## Oryza sativa Os11g0602200 (Os11g0602200 protein)

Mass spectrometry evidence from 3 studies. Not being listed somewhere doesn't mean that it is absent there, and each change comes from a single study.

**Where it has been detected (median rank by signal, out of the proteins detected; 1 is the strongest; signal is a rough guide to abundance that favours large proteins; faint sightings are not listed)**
- seedling  rank 1500 of 4200 (1 study)
- leaf  rank 2900 of 7700 (2 studies, 1900 to 3800)
- seed  rank 3300 of 6000 (1 study)

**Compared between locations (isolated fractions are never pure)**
- seed vs leaf, in Oryza sativa: 2.4× lower (n=3)